## cysB, Transcriptional regulator CysB in Pseudomonas aeruginosa

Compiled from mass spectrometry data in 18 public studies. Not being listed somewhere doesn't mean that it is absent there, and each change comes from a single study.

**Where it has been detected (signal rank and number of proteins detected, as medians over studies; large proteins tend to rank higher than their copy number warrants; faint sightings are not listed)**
  cultured cells (Pseudomonas aeruginosa with Pseudomonas phage WCHPA-P1) [rank 320 of 3400 (1 study)]
  cultured cells [rank 420 of 2800 (15 studies, middle half 270 to 530)]
  intracellular in epithelial cells (Pseudomonas aeruginosa with Homo sapiens) [rank 550 of 4200 (1 study)]
  cultured cells (Pseudomonas aeruginosa with Pseudomonas phage phiKZ) [rank 560 of 3000 (2 studies, 500 to 620)]
  pellicle biofilm [rank 1200 of 1800 (1 study)]

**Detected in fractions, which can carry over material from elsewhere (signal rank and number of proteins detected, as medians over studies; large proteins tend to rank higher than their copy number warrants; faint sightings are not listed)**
  cultured cells, soluble fraction [rank 640 of 2200 (1 study)]

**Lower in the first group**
  Pseudomonas aeruginosa UCBPP-PA14 cells in MOPS minimal medium; nutrient-replete growth vs 48 h nitrogen starvation: 4.5x (n=4)